## Flavobacterium johnsoniae lepA Elongation factor 4 [A5FLU8]

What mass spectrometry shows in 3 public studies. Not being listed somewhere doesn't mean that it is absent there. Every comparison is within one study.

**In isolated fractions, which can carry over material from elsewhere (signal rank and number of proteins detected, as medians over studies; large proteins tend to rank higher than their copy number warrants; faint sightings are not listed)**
cultured cells, soluble fraction: #180 of 2400 (1 study)
cultured cells, membranes: #230 of 1700 (2 studies, 200 to 250)
cultured cells, outer membrane: #370 of 1800 (1 study)